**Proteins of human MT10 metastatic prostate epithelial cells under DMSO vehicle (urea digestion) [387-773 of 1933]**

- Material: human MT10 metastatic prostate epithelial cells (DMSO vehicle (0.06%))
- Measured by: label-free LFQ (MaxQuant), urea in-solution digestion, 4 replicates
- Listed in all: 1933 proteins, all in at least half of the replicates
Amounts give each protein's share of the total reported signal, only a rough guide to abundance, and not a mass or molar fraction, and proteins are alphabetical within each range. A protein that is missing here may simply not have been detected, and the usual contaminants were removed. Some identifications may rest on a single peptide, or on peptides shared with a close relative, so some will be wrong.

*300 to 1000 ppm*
- ACTR2 – Actin-related protein 2
- ACTR3 – Actin-related protein 3
- AHSA1 – Activator of 90 kDa heat shock protein ATPase homolog 1
- ALCAM – CD166 antigen
- AP2B1 – AP-2 complex subunit beta
- ARHGDIA – Rho GDP-dissociation inhibitor 1
- ARPC2 – Actin-related protein 2/3 complex subunit 2
- ARPC4 – Actin-related protein 2/3 complex subunit 4
- CAPZA1 – F-actin-capping protein subunit alpha-1
- CAPZB – F-actin-capping protein subunit beta
- CDV3 – Protein CDV3 homolog
- CNN3 – Calponin-3
- CS – Citrate synthase, mitochondrial
- CTSD – Cathepsin D
- DDB1 – DNA damage-binding protein 1
- DDX1 – ATP-dependent RNA helicase DDX1
- DHCR24 – Delta(24)-sterol reductase
- DNM1L – Dynamin-1-like protein
- EFTUD2 – 116 kDa U5 small nuclear ribonucleoprotein component
- EIF3F – Eukaryotic translation initiation factor 3 subunit F
- ERP29 – Endoplasmic reticulum resident protein 29
- ERP44 – Endoplasmic reticulum resident protein 44
- ETF1 – Eukaryotic peptide chain release factor subunit 1
- FAU – Ubiquitin-like FUBI-ribosomal protein eS30 fusion protein
- FKBP4 – Peptidyl-prolyl cis-trans isomerase FKBP4
- FUS – RNA-binding protein FUS
- GCLM – Glutamate--cysteine ligase regulatory subunit
- GFPT1 – Glutamine--fructose-6-phosphate aminotransferase [isomerizing] 1
- GLUD1 – Glutamate dehydrogenase 1, mitochondrial
- GSPT1 – Eukaryotic peptide chain release factor GTP-binding subunit ERF3A
- GSTO1 – Glutathione S-transferase omega-1
- H2AZ2 – Histone H2A.V
- HADHA – Trifunctional enzyme subunit alpha, mitochondrial
- HARS1 – Histidine--tRNA ligase, cytoplasmic
- HMBS – Porphobilinogen deaminase
- HSP90AB4P – Putative heat shock protein HSP 90-beta 4
- INA – Alpha-internexin
- IPO7 – Importin-7
- JUP – Junction plakoglobin
- KHDRBS1 – KH domain-containing, RNA-binding, signal transduction-associated protein 1
- KHSRP – Far upstream element-binding protein 2
- LAMP1 – Lysosome-associated membrane glycoprotein 1
- LRPPRC – Leucine-rich PPR motif-containing protein, mitochondrial
- MACROH2A1 – Core histone macro-H2A.1
- MAGOH – Protein mago nashi homolog
- MCM3 – DNA replication licensing factor MCM3
- MCM4 – DNA replication licensing factor MCM4
- MCM5 – DNA replication licensing factor MCM5
- MCM6 – DNA replication licensing factor MCM6
- MYO1B – Unconventional myosin-Ib
- NARS1 – Asparagine--tRNA ligase, cytoplasmic
- NSUN2 – RNA cytosine C(5)-methyltransferase NSUN2
- NUTF2 – Nuclear transport factor 2
- PEBP1 – Phosphatidylethanolamine-binding protein 1
- PGM1 – Phosphoglucomutase-1
- POFUT1 – GDP-fucose protein O-fucosyltransferase 1
- PRDX2 – Peroxiredoxin-2
- PRKCSH – Glucosidase 2 subunit beta
- PRMT1 – Protein arginine N-methyltransferase 1
- PRPF19 – Pre-mRNA-processing factor 19
- PSMA4 – Proteasome subunit alpha type-4
- PSMB1 – Proteasome subunit beta type-1
- PSMC1 – 26S proteasome regulatory subunit 4
- PSMC2 – 26S proteasome regulatory subunit 7
- PSMC3 – 26S proteasome regulatory subunit 6A
- PSMC5 – 26S proteasome regulatory subunit 8
- PSMC6 – 26S proteasome regulatory subunit 10B
- PSME3 – Proteasome activator complex subunit 3
- PTGR1 – Prostaglandin reductase 1
- RAB6A – Ras-related protein Rab-6A
- RALY – RNA-binding protein Raly
- RBBP7 – Histone-binding protein RBBP7
- RBMX – RNA-binding motif protein, X chromosome
- RHOA – Transforming protein RhoA
- RPL24 – Large ribosomal subunit protein eL24
- RPL26 – Large ribosomal subunit protein uL24
- RPL28 – Large ribosomal subunit protein eL28
- RPL29 – Large ribosomal subunit protein eL29
- RPL36 – Large ribosomal subunit protein eL36
- RPL38 – Large ribosomal subunit protein eL38
- RPL39P5 – Putative ribosomal protein eL39-like 5
- RPN1 – Dolichyl-diphosphooligosaccharide--protein glycosyltransferase subunit 1
- RPN2 – Dolichyl-diphosphooligosaccharide--protein glycosyltransferase subunit 2
- RPS10 – Small ribosomal subunit protein eS10
- RPS15 – Small ribosomal subunit protein uS19
- RPS27 – Small ribosomal subunit protein eS27
- RRM1 – Ribonucleoside-diphosphate reductase large subunit
- S100A13 – Protein S100-A13
- SEPTIN2 – Septin-2
- SEPTIN9 – Septin-9
- SF3B2 – Splicing factor 3B subunit 2
- SLC7A5 – Large neutral amino acids transporter small subunit 1
- SNRPD1 – Small nuclear ribonucleoprotein Sm D1
- SNRPD2 – Small nuclear ribonucleoprotein Sm D2
- SRSF2 – Serine/arginine-rich splicing factor 2
- SRSF3 – Serine/arginine-rich splicing factor 3
- SRSF7 – Serine/arginine-rich splicing factor 7
- ST13 – Hsc70-interacting protein
- STMN1 – Stathmin
- SUB1 – Activated RNA polymerase II transcriptional coactivator p15
- TBCA – Tubulin-specific chaperone A
- TLN1 – Talin-1
- TNPO1 – Transportin-1
- TRAP1 – Heat shock protein 75 kDa, mitochondrial
- U2AF2 – Splicing factor U2AF 65 kDa subunit
- UBE2L3 – Ubiquitin-conjugating enzyme E2 L3
- WDR1 – WD repeat-containing protein 1
- YBX1 – Y-box-binding protein 1

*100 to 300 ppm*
- ABCD3 – ATP-binding cassette sub-family D member 3
- ABCE1 – ATP-binding cassette sub-family E member 1
- ACACA – Acetyl-CoA carboxylase 1
- ACSL3 – Fatty acid CoA ligase Acsl3
- ACSS2 – Acetyl-coenzyme A synthetase, cytoplasmic
- ACTR1A – Alpha-centractin
- ADH5 – Alcohol dehydrogenase class-3
- ADK – Adenosine kinase
- AIMP1 – Aminoacyl tRNA synthase complex-interacting multifunctional protein 1
- AK1 – Adenylate kinase isoenzyme 1
- AK2 – Adenylate kinase 2, mitochondrial
- AKR1A1 – Aldo-keto reductase family 1 member A1
- AKR1C2 – Aldo-keto reductase family 1 member C2
- ALDH18A1 – Delta-1-pyrroline-5-carboxylate synthase
- ALDH9A1 – 4-trimethylaminobutyraldehyde dehydrogenase
- ALDOC – Fructose-bisphosphate aldolase C
- ALYREF – THO complex subunit 4
- ANP32E – Acidic leucine-rich nuclear phosphoprotein 32 family member E
- ANXA3 – Annexin A3
- ANXA7 – Annexin A7
- AP1G1 – AP-1 complex subunit gamma-1
- ARHGDIB – Rho GDP-dissociation inhibitor 2
- ARPC1B – Actin-related protein 2/3 complex subunit 1B
- ASNS – Asparagine synthetase [glutamine-hydrolyzing]
- ATP5PO – ATP synthase peripheral stalk subunit OSCP, mitochondrial
- ATP6V1A – V-type proton ATPase catalytic subunit A
- BCAP31 – B-cell receptor-associated protein 31
- BCCIP – BRCA2 and CDKN1A-interacting protein
- BLVRB – Flavin reductase (NADPH)
- BOLA2 – BolA-like protein 2
- BSG – Basigin
- BTF3 – Transcription factor BTF3
- BTF3L4 – Transcription factor BTF3 homolog 4
- BZW2 – eIF5-mimic protein 1
- C1QBP – Complement component 1 Q subcomponent-binding protein, mitochondrial
- CA2 – Carbonic anhydrase 2
- CALU – Calumenin
- CAPN1 – Calpain-1 catalytic subunit
- CAPN2 – Calpain-2 catalytic subunit
- CAPNS1 – Calpain small subunit 1
- CAPRIN1 – Caprin-1
- CAVIN1 – Caveolae-associated protein 1
- CBL – E3 ubiquitin-protein ligase CBL
- CBR1 – Carbonyl reductase [NADPH] 1
- CCAR2 – Cell cycle and apoptosis regulator protein 2
- CD44 – CD44 antigen
- CD9 – CD9 antigen
- CDC37 – Hsp90 co-chaperone Cdc37
- CDC42 – Cell division control protein 42 homolog
- CDKN2A – Cyclin-dependent kinase inhibitor 2A
- CKAP4 – Cytoskeleton-associated protein 4
- CKMT1A – Creatine kinase U-type, mitochondrial
- CNN2 – Calponin-2
- CNPY2 – Protein canopy homolog 2
- COMT – Catechol O-methyltransferase
- COPE – Coatomer subunit epsilon
- CORO1B – Coronin-1B
- COX5A – Cytochrome c oxidase subunit 5A, mitochondrial
- CSNK2A1 – Casein kinase II subunit alpha
- CSNK2B – Casein kinase II subunit beta
- CTNND1 – Catenin delta-1
- CTPS1 – CTP synthase 1
- DCTN2 – Dynactin subunit 2
- DDOST – Dolichyl-diphosphooligosaccharide--protein glycosyltransferase 48 kDa subunit
- DDT – D-dopachrome decarboxylase
- DDX17 – Probable ATP-dependent RNA helicase DDX17
- DDX21 – Nucleolar RNA helicase 2
- DHCR7 – 7-dehydrocholesterol reductase
- DNAJA1 – DnaJ homolog subfamily A member 1
- DNAJA2 – DnaJ homolog subfamily A member 2
- DPP3 – Dipeptidyl peptidase 3
- DSP – Desmoplakin
- DSTN – Destrin
- ECHS1 – Enoyl-CoA hydratase, mitochondrial
- EHD1 – EH domain-containing protein 1
- EHD4 – EH domain-containing protein 4
- EIF1 – Eukaryotic translation initiation factor 1
- EIF2S2 – Eukaryotic translation initiation factor 2 subunit 2
- EIF3C – Eukaryotic translation initiation factor 3 subunit C
- EIF3D – Eukaryotic translation initiation factor 3 subunit D
- EIF3E – Eukaryotic translation initiation factor 3 subunit E
- EIF3I – Eukaryotic translation initiation factor 3 subunit I
- EIF3K – Eukaryotic translation initiation factor 3 subunit K
- EIF3L – Eukaryotic translation initiation factor 3 subunit L
- EIF3M – Eukaryotic translation initiation factor 3 subunit M
- EIF4B – Eukaryotic translation initiation factor 4B
- EIF4G2 – Eukaryotic translation initiation factor 4 gamma 2
- EIF4H – Eukaryotic translation initiation factor 4H
- EIF5 – Eukaryotic translation initiation factor 5
- ELAVL1 – ELAV-like protein 1
- ELOB – Elongin-B
- ELOC – Elongin-C
- ERH – Enhancer of rudimentary homolog
- ERO1A – ERO1-like protein alpha
- ESD – S-formylglutathione hydrolase
- ETFA – Electron transfer flavoprotein subunit alpha, mitochondrial
- FABP4 – Fatty acid-binding protein, adipocyte
- FARSB – Phenylalanine--tRNA ligase beta subunit
- FBL – rRNA 2'-O-methyltransferase fibrillarin
- FEN1 – Flap endonuclease 1
- FH – Fumarate hydratase, mitochondrial
- FKBP10 – Peptidyl-prolyl cis-trans isomerase FKBP10
- GLRX3 – Glutaredoxin-3
- GLS – Glutaminase kidney isoform, mitochondrial
- GNAI3 – Guanine nucleotide-binding protein G(i) subunit alpha-3
- GNB2 – Guanine nucleotide-binding protein G(I)/G(S)/G(T) subunit beta-2
- GNPDA1 – Glucosamine-6-phosphate deaminase 1
- GOT2 – Aspartate aminotransferase, mitochondrial
- GSR – Glutathione reductase, mitochondrial
- GSS – Glutathione synthetase
- H1-0 – Histone H1.0
- HDGF – Hepatoma-derived growth factor
- HDLBP – Vigilin
- HK2 – Hexokinase-2
- HLA-A – HLA class I histocompatibility antigen, A alpha chain
- HM13 – Signal peptide peptidase
- HMGB3 – High mobility group protein B3
- HMGN2 – Non-histone chromosomal protein HMG-17
- HNRNPDL – Heterogeneous nuclear ribonucleoprotein D-like
- HNRNPH2 – Heterogeneous nuclear ribonucleoprotein H2
- HNRNPH3 – Heterogeneous nuclear ribonucleoprotein H3
- HNRNPR – Heterogeneous nuclear ribonucleoprotein R
- HNRNPUL1 – Heterogeneous nuclear ribonucleoprotein U-like protein 1
- HSD17B4 – Peroxisomal multifunctional enzyme type 2
- HUWE1 – E3 ubiquitin-protein ligase HUWE1
- IARS1 – Isoleucine--tRNA ligase, cytoplasmic
- IDH2 – Isocitrate dehydrogenase [NADP], mitochondrial
- IGF2BP3 – Insulin-like growth factor 2 mRNA-binding protein 3
- IPO4 – Importin-4
- IPO9 – Importin-9
- ITGB4 – Integrin beta-4
- KPNA2 – Importin subunit alpha-1
- KPNA4 – Importin subunit alpha-3
- KTN1 – Kinectin
- LARS1 – Leucine--tRNA ligase, cytoplasmic
- LASP1 – LIM and SH3 domain protein 1
- LIMA1 – LIM domain and actin-binding protein 1
- LMAN2 – Vesicular integral-membrane protein VIP36
- LMNB2 – Lamin-B2
- LRRC59 – Leucine-rich repeat-containing protein 59
- LYPLA1 – Acyl-protein thioesterase 1
- MANF – Mesencephalic astrocyte-derived neurotrophic factor
- MAP4 – Microtubule-associated protein 4
- MARS1 – Methionine--tRNA ligase, cytoplasmic
- MAT2A – S-adenosylmethionine synthase isoform type-2
- MCAM – Cell surface glycoprotein MUC18
- MGST1 – Microsomal glutathione S-transferase 1
- MTAP – S-methyl-5'-thioadenosine phosphorylase
- MTPN – Myotrophin
- MYH10 – Myosin-10
- MYL1 – Myosin light chain 1/3, skeletal muscle isoform
- NANS – N-acetylneuraminate-9-phosphate synthase
- NAP1L4 – Nucleosome assembly protein 1-like 4
- NASP – Nuclear autoantigenic sperm protein
- NCAPD2 – Condensin complex subunit 1
- NCBP1 – Nuclear cap-binding protein subunit 1
- NEDD8 – Ubiquitin-like protein NEDD8
- NIT2 – Omega-amidase NIT2
- NME1 – Nucleoside diphosphate kinase A
- NPC2 – NPC intracellular cholesterol transporter 2
- NRDC – Nardilysin
- NSDHL – Sterol-4-alpha-carboxylate 3-dehydrogenase, decarboxylating
- NUDC – Nuclear migration protein nudC
- NUDT21 – Cleavage and polyadenylation specificity factor subunit 5
- NUMA1 – Nuclear mitotic apparatus protein 1
- NUP93 – Nuclear pore complex protein Nup93
- OCIAD2 – OCIA domain-containing protein 2
- OLA1 – Obg-like ATPase 1
- OTUB1 – Ubiquitin thioesterase OTUB1
- PAFAH1B2 – Platelet-activating factor acetylhydrolase IB subunit alpha2
- PAFAH1B3 – Platelet-activating factor acetylhydrolase IB subunit alpha1
- PAK2 – Serine/threonine-protein kinase PAK 2
- PCMT1 – Protein-L-isoaspartate(D-aspartate) O-methyltransferase
- PDCD6IP – Programmed cell death 6-interacting protein
- PDXK – Pyridoxal kinase
- PFDN5 – Prefoldin subunit 5
- PFKP – ATP-dependent 6-phosphofructokinase, platelet type
- PICALM – Phosphatidylinositol-binding clathrin assembly protein
- PLIN3 – Perilipin-3
- PPME1 – Protein phosphatase methylesterase 1
- PPP2CA – Serine/threonine-protein phosphatase 2A catalytic subunit alpha isoform
- PRDX4 – Peroxiredoxin-4
- PRMT5 – Protein arginine N-methyltransferase 5
- PRPF8 – Pre-mRNA-processing-splicing factor 8
- PRPS1 – Ribose-phosphate pyrophosphokinase 1
- PSMA2 – Proteasome subunit alpha type-2
- PSMA3 – Proteasome subunit alpha type-3
- PSMB2 – Proteasome subunit beta type-2
- PSMB3 – Proteasome subunit beta type-3
- PSMB4 – Proteasome subunit beta type-4
- PSMB5 – Proteasome subunit beta type-5
- PSMB6 – Proteasome subunit beta type-6
- PSMC4 – 26S proteasome regulatory subunit 6B
- PSMD1 – 26S proteasome non-ATPase regulatory subunit 1
- PSMD12 – 26S proteasome non-ATPase regulatory subunit 12
- PSMD13 – 26S proteasome non-ATPase regulatory subunit 13
- PSMD14 – 26S proteasome non-ATPase regulatory subunit 14
- PSMD3 – 26S proteasome non-ATPase regulatory subunit 3
- PSMD4 – 26S proteasome non-ATPase regulatory subunit 4
- PSMD5 – 26S proteasome non-ATPase regulatory subunit 5
- PSMD7 – 26S proteasome non-ATPase regulatory subunit 7
- PSPH – Phosphoserine phosphatase
- PUF60 – Poly(U)-binding-splicing factor PUF60
- QARS1 – Glutamine--tRNA ligase
- RAB11B – Ras-related protein Rab-11B
- RAB2A – Ras-related protein Rab-2A
- RAB5C – Ras-related protein Rab-5C
- RAC1 – Ras-related C3 botulinum toxin substrate 1
- RANGAP1 – Ran GTPase-activating protein 1
- RAP1B – Ras-related protein Rap-1b
- RBM3 – RNA-binding protein 3
- RBM39 – RNA-binding protein 39
- RCC2 – Protein RCC2
- RCN1 – Reticulocalbin-1
- RECQL – ATP-dependent DNA helicase Q1
- RFC4 – Replication factor C subunit 4
- RPL34 – Large ribosomal subunit protein eL34
- RPL35A – Large ribosomal subunit protein eL33
- RPL36A – Large ribosomal subunit protein eL42
- RPRD1B – Regulation of nuclear pre-mRNA domain-containing protein 1B
- RPS23 – Small ribosomal subunit protein uS12
- RPS24 – Small ribosomal subunit protein eS24
- RSL1D1 – Ribosomal L1 domain-containing protein 1
- RTCB – RNA-splicing ligase RtcB homolog
- RTRAF – RNA transcription, translation and transport factor protein
- S100A16 – Protein S100-A16
- SAR1A – Small COPII coat GTPase SAR1A
- SEC23A – Protein transport protein Sec23A
- SEPTIN7 – Septin-7
- SF3A1 – Splicing factor 3A subunit 1
- SF3B1 – Splicing factor 3B subunit 1
- SFXN1 – Sideroflexin-1
- SLC25A24 – Mitochondrial adenyl nucleotide antiporter SLC25A24
- SLC25A6 – ADP/ATP translocase 3
- SNRPD3 – Small nuclear ribonucleoprotein Sm D3
- SNRPE – Small nuclear ribonucleoprotein E
- SNRPF – Small nuclear ribonucleoprotein F
- SNRPG – Small nuclear ribonucleoprotein G
- SNU13 – NHP2-like protein 1
- SORD – Sorbitol dehydrogenase
- SQOR – Sulfide:quinone oxidoreductase, mitochondrial
- SQSTM1 – Sequestosome-1
- SRP14 – Signal recognition particle 14 kDa protein
- SRP9 – Signal recognition particle 9 kDa protein
- SRSF6 – Serine/arginine-rich splicing factor 6
- SRSF9 – Serine/arginine-rich splicing factor 9
- SSB – Lupus La protein
- STAT1 – Signal transducer and activator of transcription 1-alpha/beta
- STRAP – Serine-threonine kinase receptor-associated protein
- SUPT16H – FACT complex subunit SPT16
- TACSTD2 – Tumor-associated calcium signal transducer 2
- TARDBP – TAR DNA-binding protein 43
- TMED10 – Transmembrane emp24 domain-containing protein 10
- TMED9 – Transmembrane emp24 domain-containing protein 9
- TMPO – Lamina-associated polypeptide 2, isoform alpha
- TMX1 – Thioredoxin-related transmembrane protein 1
- TPM4 – Tropomyosin alpha-4 chain
- TPR – Nucleoprotein TPR
- TRIM25 – E3 ubiquitin/ISG15 ligase TRIM25
- TUBB3 – Tubulin beta-3 chain
- TXNDC12 – Thioredoxin domain-containing protein 12
- TXNDC17 – Thioredoxin domain-containing protein 17
- TXNDC5 – Thioredoxin domain-containing protein 5
- U2AF1 – Splicing factor U2AF 35 kDa subunit
- UBE2D3 – Ubiquitin-conjugating enzyme E2 D3
- UBE2I – SUMO-conjugating enzyme UBC9
- UBE2K – Ubiquitin-conjugating enzyme E2 K
- UBE2V1 – Ubiquitin-conjugating enzyme E2 variant 1
- UBE4A – Ubiquitin conjugation factor E4 A
- UPF1 – Regulator of nonsense transcripts 1
- UQCRC1 – Cytochrome b-c1 complex subunit 1, mitochondrial
- UQCRC2 – Cytochrome b-c1 complex subunit 2, mitochondrial
- USO1 – General vesicular transport factor p115
- USP14 – Ubiquitin carboxyl-terminal hydrolase 14
- USP5 – Ubiquitin carboxyl-terminal hydrolase 5
- VAT1 – Synaptic vesicle membrane protein VAT-1 homolog
- VPS26A – Vacuolar protein sorting-associated protein 26A
- YARS1 – Tyrosine--tRNA ligase, cytoplasmic
- YWHAH – 14-3-3 protein eta